# Secreted proteins from human iPSC-derived epicardial cells treated with Torin1

Epicardial cells derived from human induced pluripotent stem cells were cultured with or without Torin1 for 48 hours, and the proteins released into the conditioned medium were measured. Torin1 is an ATP-competitive inhibitor of the mTOR kinase that blocks both mTORC1 and mTORC2, suppressing protein synthesis and promoting autophagy. The epicardium, the outer cell layer of the heart, secretes extracellular matrix and signalling factors during cardiac development and repair.

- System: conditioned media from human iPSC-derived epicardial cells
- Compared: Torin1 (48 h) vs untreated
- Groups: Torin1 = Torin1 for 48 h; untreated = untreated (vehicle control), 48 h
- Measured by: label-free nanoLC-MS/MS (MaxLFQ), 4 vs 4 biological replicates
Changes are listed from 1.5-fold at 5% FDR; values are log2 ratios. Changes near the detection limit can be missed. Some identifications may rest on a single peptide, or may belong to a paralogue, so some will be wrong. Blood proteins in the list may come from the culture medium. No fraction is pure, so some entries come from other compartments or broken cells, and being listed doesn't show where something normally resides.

Of 20 proteins tested, none was higher and 1 lower in “Torin1” than in “untreated”.

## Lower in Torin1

| gene name | accession | protein | log2 fold change | consistent replicates | q |
| --- | --- | --- | --- | --- | --- |
| COL6A1 | P12109 | Collagen alpha-1(VI) chain | -1.0 | 4/4 | 0.002 |

Only a small set of secreted proteins could be compared, and the one that fell under Torin1 was collagen VI alpha-1, a matrix component that epicardium-derived fibroblast-like cells produce. Lower collagen output fits the reduced protein synthesis expected when mTOR is blocked. Proteins from any serum or supplement in the medium may also be present in conditioned medium.